Bacillus subtilis Putative methyltransferase YqeM (yqeM)

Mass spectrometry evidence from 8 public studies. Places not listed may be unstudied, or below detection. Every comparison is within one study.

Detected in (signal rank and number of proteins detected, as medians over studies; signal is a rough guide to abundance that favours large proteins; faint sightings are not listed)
spores and germinating cells: rank 820 of 1500 (1 study)
spores: rank 920 of 1300 (1 study)
cultured cells: rank 1100 of 1700 (5 studies, 900 to 1300)
pellicle biofilm: rank 1700 of 2500 (1 study)

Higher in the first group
rsbRA and rsbS stop codons with other stressosome component deletions vs wild type, untreated — Bacillus subtilis PY79 cells with stop codons in rsbRA and rsbS and deletion of other stressosome components vs Bacillus subtilis PY79 wild-type cells — 1.6× (n=3)

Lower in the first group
3% ethanol (60 min) vs untreated, in stressosome deletion strain — Bacillus subtilis PY79 cells with clean deletion of rsbRA-rsbS and all other stressosome components — 1.9× (n=3)
3% ethanol (60 min) vs untreated, in rsbRA/rsbS stop-codon strain — Bacillus subtilis PY79 cells with stop codons in rsbRA and rsbS and deletion of other stressosome components — 2.3× (n=3)
20 h vs 8 h of biofilm growth — pellicle biofilm of Bacillus subtilis NCIB 3610 — 1.7× (n=3)
32 h vs 8 h of biofilm growth — pellicle biofilm of Bacillus subtilis NCIB 3610 — 1.9× (n=3)